DNA polymerase subunit gamma-2 (POLG2), Homo sapiens [Q9UHN1]

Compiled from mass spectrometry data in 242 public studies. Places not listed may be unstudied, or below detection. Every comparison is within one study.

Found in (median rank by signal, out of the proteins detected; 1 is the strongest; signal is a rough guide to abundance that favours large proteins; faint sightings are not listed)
- 2-cell embryo; #1100 of 6100 (1 study)
- germinal vesicle oocytes; #1200 of 6000 (1 study)
- blastocyst; #1300 of 5800 (1 study)
- occipital artery; #1400 of 4200 (1 study)
- temporal artery; #1600 of 4200 (1 study)
- PSN1 cells; #2600 of 8900 (1 study)
- oocytes; #1300 of 1900 (1 study)
- diffuse intrinsic pontine glioma cells; #1800 of 3800 (1 study)
- Flp-In T-REx 293 cells; #3000 of 8300 (1 study)
- colorectal tumor; #2900 of 8000 (2 studies, 2300 to 3600)
- H460 cells; #2700 of 6500 (1 study)
- LP-1 cells; #3100 of 8100 (1 study)
- OVCAR-3 cells; #3200 of 8700 (2 studies, 2300 to 4200)
- OV231 cells; #3000 of 7200 (1 study)
- liver; #2800 of 6000 (3 studies, 2200 to 4800)
- D283 Med cells; #3600 of 9600 (1 study)
- right atrium; #2700 of 5300 (1 study)
- colorectal cancer organoids; #3000 of 6400 (1 study)
- HL-60 cells; #2900 of 5700 (1 study)
- myocardium; #3000 of 6000 (1 study)
- left ventricle; #3000 of 6200 (3 studies, 2800 to 4000)
- left atrium; #2800 of 5300 (1 study)
- MCF7 cells; #3500 of 7800 (9 studies, middle half 3100 to 4100)
- A375 cells; #3500 of 8100 (3 studies, 3000 to 5100)
- skin tumor; #3200 of 6500 (1 study)
- ME-1 cells; #3000 of 5800 (1 study)
- MIA PaCa-2 cells; #3300 of 6800 (3 studies, 2600 to 4000)
- CD4+ T cells; #3600 of 7700 (2 studies, 2300 to 4800)
- lymphoma cell lines; #3900 of 9100 (1 study)
- K029A cells; #3300 of 6600 (1 study)
- PC-3 cells; #3500 of 7500 (4 studies, 2600 to 4100)
- Kasumi-1 cells; #3200 of 5900 (1 study)
- AMO-1 cells; #3000 of 5300 (1 study)
- HT-1080 cells; #3800 of 8500 (2 studies, 3600 to 4000)
- mobilized peripheral blood CD34+ cells; #3800 of 8300 (1 study)
- ovarian tumor; #4000 of 8900 (1 study)
- leukemic stem/progenitor cells; #3700 of 7800 (1 study)
- OPM-2 cells; #3800 of 8100 (1 study)
- SK-N-BE(2) cells; #3200 of 5600 (1 study)
- SK-N-BE(2) cells (Homo sapiens with Human alphaherpesvirus 3); #3200 of 5600 (1 study)
- 293T cells; #3800 of 7600 (1 study)
- embryoid bodies; #4300 of 9500 (1 study)
- Ramos cells; #3600 of 6600 (1 study)
- BE(2)-C cells; #3900 of 7400 (1 study)
- NCI-H660 cells; #4400 of 9500 (1 study)
- AML cells; #3500 of 5800 (2 studies, 3100 to 3800)
- Ewing sarcoma xenograft tumors (Homo sapiens with Mus musculus); #3400 of 5600 (1 study)
- K562 cells; #3800 of 7100 (11 studies, middle half 3500 to 4300)
- 293T cells (Homo sapiens with Severe acute respiratory syndrome coronavirus 2); #4000 of 7600 (1 study)
- MCF10A cells; #3900 of 7200 (3 studies, 3300 to 5000)
- sperm; #3200 of 5000 (3 studies, 2100 to 5900)
- medulloblastoma tumor; #4100 of 8300 (1 study)
- giant cell tumor of bone cells; #3800 of 7000 (1 study)
- HEK293 cells; #4000 of 7700 (15 studies, middle half 3600 to 4500)
- HepG2 cells; #4000 of 7700 (11 studies, middle half 3100 to 4600)
- SW1463 cells; #4300 of 8600 (1 study)
- SH-SY5Y cells; #4000 of 7500 (9 studies, middle half 3500 to 4200)
- MFM223 and MDA-MB-231 cells; #3800 of 6900 (1 study)
- osteosarcoma cells; #3900 of 7100 (1 study)
- heart left ventricle; #3800 of 6800 (2 studies, 3700 to 4000)
- TEX cells; #3800 of 6800 (1 study)
- Jurkat cells; #4200 of 8100 (4 studies, 3700 to 5000)
- NB1 cells; #4300 of 8300 (2 studies, 4200 to 4400)
- Huh7 cells (Homo sapiens with Severe acute respiratory syndrome coronavirus 2); #4100 of 7600 (1 study)
- lentoid bodies; #4400 of 8700 (1 study)
- Merkel cell carcinoma xenograft tumor (Homo sapiens with Mus musculus); #4900 of 11000 (1 study)
- MEG-01 cells; #4100 of 7300 (2 studies, 3500 to 4700)
- MV4-11 cells; #4200 of 7400 (3 studies, 3900 to 5000)
- Huh7 cells; #4200 of 7600 (5 studies, 2500 to 7000)
- induced pluripotent stem cells; #4300 of 7900 (8 studies, middle half 3900 to 5200)
- HEK293T cells; #4300 of 7700 (12 studies, middle half 3900 to 4400)
- SW480 cells; #4400 of 7900 (5 studies, 2400 to 5600)
- MDA-MB-231 cells; #4800 of 9400 (3 studies, 4400 to 6100)
- kidney; #4000 of 6400 (1 study)
- OCI-AML3 cells; #3900 of 6000 (1 study)
- cerebral organoids; #4300 of 7200 (2 studies, 3500 to 5000)
- renal proximal tubular epithelial cells; #4000 of 6400 (1 study)
- lung adenocarcinoma cells; #4300 of 7100 (2 studies, 3100 to 5400)
- medulloblastoma; #4400 of 7700 (2 studies, 4100 to 4800)
- RKO cells; #3900 of 5900 (1 study)
- SK-MEL-2 cells; #4100 of 6600 (1 study)
- HT-29 cells; #4800 of 9100 (3 studies, 4700 to 6100)
- iPSC-derived midbrain dopaminergic neurons; #4200 of 6800 (2 studies, 3900 to 4500)
- SUM159PT cells; #4200 of 6800 (2 studies, 4000 to 4500)
- cardiac organoids; #4100 of 6600 (1 study)
- KM12 cells; #4200 of 6700 (1 study)
- iPSC-derived cardiomyocytes; #4000 of 6200 (3 studies, 3700 to 4200)
- proximal tubular epithelial cells; #4100 of 6400 (1 study)
- SaOS-2 cells; #4300 of 7000 (1 study)
- EOL-1 cells; #3900 of 5900 (1 study)
- NALM-6 cells; #4700 of 8100 (1 study)
- NCI-H2030 cells; #4100 of 6200 (1 study)
- midbrain organoids; #4100 of 6300 (1 study)
- peripheral blood leukemia cells; #3900 of 5600 (1 study)
- HCT116 cells; #4400 of 7000 (12 studies, middle half 4000 to 4700)
- PEO1 cells; #4100 of 6300 (1 study)
- renal proximal tubular epithelial cells (Homo sapiens with BK polyomavirus); #4200 of 6400 (1 study)
- CD34+ hematopoietic stem/progenitor cells; #4400 of 7000 (1 study)
- A2780 cells; #4600 of 7600 (2 studies, 3800 to 5300)
- iPSC-derived macrophages; #5000 of 9100 (1 study)
- MM6 cells; #4100 of 5900 (1 study)
- A549 cells; #4800 of 8200 (6 studies, 4500 to 6100)
- DAOY cells; #4400 of 7000 (1 study)
- T-ALL cells; #4600 of 7500 (1 study)
- OV81.2 cells; #4500 of 7200 (1 study)
- U2OS cells; #4800 of 8000 (5 studies, 4000 to 5300)
- RC-K8 cells; #4700 of 7800 (1 study)
- LNCaP cells; #5000 of 8800 (1 study)
- PANC-1 cells; #4900 of 8500 (2 studies, 4200 to 5700)
- induced neurons; #5100 of 8700 (2 studies, 3800 to 6400)
- patient-derived tumoroids; #4500 of 6600 (1 study)
- HUVEC; #5200 of 8900 (2 studies, 4700 to 5700)
- HMC3 cells; #5000 of 8200 (1 study)
- HAP1 cells; #4900 of 7900 (4 studies, 3200 to 6300)
- A549 cells (Homo sapiens with Simian adenovirus Y25 with Severe acute respiratory syndrome coronavirus 2); #4500 of 6400 (1 study)
- LPS141 cells; #4600 of 6600 (1 study)
- T-REx-293 cells; #5300 of 8900 (1 study)
- glioma stem cells; #4700 of 7000 (1 study)
- trophectoderm-like cells; #5200 of 8600 (1 study)
- placenta barrier model; #4800 of 7200 (1 study)
- H441 cells; #5000 of 7700 (2 studies, 4800 to 5200)
- cancer cell lines; #4800 of 7300 (1 study)
- embryonic stem cells; #5400 of 9000 (3 studies, 4100 to 5400)
- iPSC-derived neural cells; #5200 of 8300 (1 study)
- N/TERT-1 keratinocytes; #4700 of 6900 (1 study)
- SW620 cells; #4900 of 7300 (2 studies, 4600 to 5300)
- U-87 MG cells; #4900 of 7400 (1 study)
- neural stem cells; #5300 of 8400 (2 studies, 4500 to 6000)
- cultured cancer cells; #5300 of 8300 (1 study)
- osteoblasts; #4900 of 7100 (1 study)
- THP-1 macrophages (Homo sapiens with Vaccinia virus); #4900 of 7200 (1 study)
- cardiac endothelial cells; #5300 of 8400 (1 study)
- DLD-1 cells; #5700 of 9300 (2 studies, 5200 to 6100)
- kidney endothelial cells; #5400 of 8500 (1 study)
- iPSC-derived dopaminergic neurons; #5500 of 8800 (1 study)
- lung endothelial cells; #5500 of 8500 (1 study)
- HaCaT cells; #5700 of 9000 (2 studies, 5500 to 5800)
- liver endothelial cells; #5500 of 8400 (1 study)
- fibroblasts; #5300 of 7600 (1 study)
- JJN-3 cells; #5600 of 8400 (1 study)
- A549 cells (Homo sapiens with Influenza A virus); #5700 of 8800 (2 studies, 5500 to 5900)
- aortic endothelial cells; #5600 of 8600 (1 study)
- prostate cancer cells; #6100 of 9600 (1 study)
- blood outgrowth endothelial cells; #5700 of 8300 (1 study)
- brain endothelial cells; #5900 of 8500 (1 study)
- KCNR cells; #6000 of 8700 (1 study)
- MDA-MB-468 cells; #6800 of 11000 (1 study)
- 1321N1 cells; #6800 of 11000 (1 study)
- SK-MEL-28 cells; #6800 of 11000 (1 study)
- LS180 cells; #7400 of 11000 (1 study)

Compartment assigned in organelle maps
- mitochondrion; Flp-In 293 cells, U2OS cells, liver, HEK293 cells, THP-1 cells, iNeurons, A549 cells
- mitochondrial matrix; HCC827 cells, NCI-H322 cells

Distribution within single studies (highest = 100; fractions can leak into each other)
- HCC2157 cells 100, HCC1599 cells 98, MDA-MB-453 cells 87, SUM185PE cells 73, down to MDA-MB-468 cells 52
- HL-60 cells 100, ME-1 cells 90, Kasumi-1 cells 78, OCI-AML3 cells 48, down to SD-1 cells 18
- A375 cells 100, G-361 cells 44, RPMI-7951 cells 42, SK-MEL-3 cells 35, down to SK-MEL-1 cells 34
- MOLT-13 cells 100, ALL-PO cells 96, MOLT-14 cells 96, TMD5 cells 91, down to COG-LL-317 cells 48
- SK-N-AS cells 100, Jurkat cells 76, HEK293T cells 74, CAL-33 cells 35
- fractions of neural stem cells: nucleus 100, whole 45, cytosol 39
- fractions of MDA-MB-231 cells: motile vesicles 100, blebbisomes 60, large extracellular vesicles 24, small extracellular vesicles 4

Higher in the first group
- FACS-sorted erythroid cells from in vitro differentiation of human CD34+ hematopoietic stem and progenitor cells | orthochromatic stage vs polychromatophilic stage | 1.9× (n=4)
- laser-microdissected epithelial cells from human fallopian tube lesions and high-grade serous carcinoma | invasive carcinoma vs FOXJ1-negative epithelium | 1.8× (n=6)
- human FreeStyle 293-F (HEK293) suspension cells | AAV5 triple transfection (72 h) vs mock transfection | 2.3× (n=3)
- human HEK293 cells | FLAG-UPF3A overexpression vs wild type | quantified only in UPF3A overexpression (n=4)
- human HEK293 cells grown on galactose medium | HA-tagged Orf9b expression vs mock, in TOM70 knockdown cells | quantified only in KD Orf9b (n=4)
- human HEK293 wild-type cells | hypoxia (1% O2, 1 week) vs normoxia (21% O2) | 1.6× (n=3)
- human HMC3 microglial cells | narciclasine (24 h) vs DMSO | 3× (n=3)
- human HMC3 microglial cells | Torin2 (24 h) vs DMSO | 2.8× (n=3)
- human IMR90 lung fibroblasts | replicative senescent vs proliferative cells | quantified only in Senescent (n=4)
- human hiPSC-derived Ngn2-induced neurons vs human hiPSCs | Ngn2-induced neurons (18 days) vs hiPSCs | 11× (n=2)
- human induced pluripotent stem cells 201B7 vs human dermal fibroblasts HDF1388 in culture | iPSC 201B7 vs parental dermal fibroblasts | 2.9× (n=3)
- human iPSC-derived cardiomyocytes | day 60 vs day 5 of maturation, cTnC D65A mutant | 8× (n=3)
- human KOLF2.1J iPSCs differentiated into neurons in culture | day 7 of neuronal differentiation vs undifferentiated iPSCs | 1.7× (n=5)
- human KOLF2.1J iPSCs differentiated into neurons in culture | day 10 of neuronal differentiation vs undifferentiated iPSCs | 1.5× (n=5)
- human KOLF2.1J iPSCs differentiated into neurons in culture | day 14 of neuronal differentiation vs undifferentiated iPSCs | 2.1× (n=5)
- human KOLF2.1J iPSCs differentiated into neurons in culture | day 21 of neuronal differentiation vs undifferentiated iPSCs | 2.6× (n=5)
- human K029A melanoma cells | chronic BRAF-inhibitor resistant vs parental, both DMSO-treated | 1.6× (n=3)
- human MM.1S multiple myeloma cells | E14 (1 µM, 18 h) vs DMSO | 2× (n=4)
- human SH-SY5Y neuroblastoma cells | retinoic acid in 10% FBS for 6 days vs undifferentiated | 2× (n=3)
- human SH-SY5Y neuroblastoma cells | retinoic acid then retinoic acid plus TPA in 10% FBS for 6 days vs undifferentiated | 2.2× (n=3)
- human SH-SY5Y neuroblastoma cells | retinoic acid then retinoic acid plus TPA in 3% FBS for 6 days vs undifferentiated | 1.7× (n=3)
- human SH-SY5Y neuroblastoma cells | differentiation for 10 days vs undifferentiated, wild type | 1.8× (n=3)
- PMA-differentiated human THP-1 macrophages | MVA infection (12 h) vs mock-infected (12 h) | 1.5× (n=2)
- PMA-differentiated human THP-1 macrophages | MVA infection with cytosine arabinoside (12 h) vs mock-infected (12 h) | 1.4× (n=2)
- human U251 glioblastoma cells under continuous temozolomide treatment | temozolomide for 6 days vs untreated | 1.9× (n=5)
- human U251 glioblastoma cells under continuous temozolomide treatment | temozolomide for 10 days vs untreated | 1.8× (n=5)
- human U937 promonocytic cells | DON plus prostratin vs untreated | 1.3× (n=3)

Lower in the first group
- human 22Rv1 prostate cancer cells vs human RWPE-1 benign prostate epithelial cells | 22Rv1 prostate cancer cells vs benign RWPE-1 cells, both in MEM | 1.8× (n=3)
- human stem cell-derived lung alveolar type II epithelial cells | nsp15 H235A EndoU mutant vs wild-type SARS-CoV-2 (72 h) | 1.6× (n=3)
- human stem cell-derived lung alveolar type II epithelial cells | nsp15 K290A EndoU mutant vs wild-type SARS-CoV-2 (72 h) | 1.7× (n=3)
- primary B cells isolated from human peripheral blood and cultured | EBV infection (2 days) vs uninfected | 1.3× (n=3)
- primary B cells isolated from human peripheral blood and cultured | EBV infection (4 days) vs uninfected | 1.6× (n=3)
- primary B cells isolated from human peripheral blood and cultured | EBV infection (7 days) vs uninfected | 1.6× (n=3)
- primary B cells isolated from human peripheral blood and cultured | EBV infection (14 days) vs uninfected | 1.7× (n=3)
- human Huh7.5 hepatoma cells transduced with lentivirus | Zika virus infection vs mock, in empty-vector control cells | 2.4× (n=4)
- H9 human embryonic stem cells differentiating into induced neurons by NGN2 induction | day 8 vs day 0 of neuronal differentiation | 1.5× (n=2)
- H9 human embryonic stem cells differentiating into induced neurons by NGN2 induction | day 10 vs day 0 of neuronal differentiation | 1.7× (n=2)
- human iPSC-derived endothelial cells vs human induced pluripotent stem cells | iPSC-derived endothelial cells (day 21) vs undifferentiated iPSCs | 2.1× (n=3)
- human MCF10A cells | TGF-β1 (10 days) vs untreated | 1.5× (n=2)
- human MCF7 breast cancer cells | long-term estrogen-deprived (LTED) vs parental, both serum-starved and unstimulated | 1.8× (n=3)
- human MCF7 breast cancer cells | long-term estrogen-deprived (LTED) cells in their own estrogen-free medium vs parental cells in normal medium | 1.7× (n=3)
- human RPE1 cells arrested in G1 with palbociclib | palbociclib alone (enlarged) vs palbociclib plus Torin1 for 6 days | 1.4× (n=3)
- human SH-SY5Y neuroblastoma cells | FT671 vs DMSO, undifferentiated | 2.5× (n=3)
- human SKOV3-IP1 ovarian cancer cells | 500 nM decitabine vs untreated | 2.4× (n=3)
- human U2OS cells | EL133 vs DMSO | 1.7× (n=4)
- human VCaP prostate cancer cells after 2 days in hormone-deprived medium | 1 nM R1881 for 28 h vs DMSO | 1.6× (n=3)

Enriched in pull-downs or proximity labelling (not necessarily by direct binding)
- biotinylated DNA pull-downs from nuclear extracts of human glioblastoma stem cells | IQGAP3 promoter region 1 DNA pull-down vs control pull-down | 6.5× (n=2)
- biotinylated DNA pull-downs from nuclear extracts of human glioblastoma stem cells | IQGAP3 promoter region 2 DNA pull-down vs control pull-down | 6.8× (n=2)
- lysates of interferon-treated, differentiated HBV-replicating HepG2H1.3 cells, pulled down with streptavidin beads | single-stranded DNA oligomer 034 pull-down vs beads only | 31× (n=4)
- lysates of interferon-treated, differentiated HBV-replicating HepG2H1.3 cells, pulled down with streptavidin beads | double-stranded DNA oligomer 033 pull-down vs beads only | 700× (n=4)

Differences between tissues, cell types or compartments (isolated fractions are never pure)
- Homo sapiens CD4+ T cells | nucleus vs cytosol, resting cells | 5.2× higher (n=3)
- Homo sapiens CD4+ T cells | membrane/organelle fraction vs cytosol, resting cells | 4.6× higher (n=3)
- Homo sapiens | HUVECs vs iPSCs | 2.5× lower (n=3)
- extracellular vesicles from human MDA-MB-231 breast cancer cells | MoVes vs small EVs | 25× higher (n=3)
- human neural stem cells | nucleus vs whole cell input | 2.2× higher (n=4)
- human neural stem cells | nucleus vs cytosol | 2.5× higher (n=4)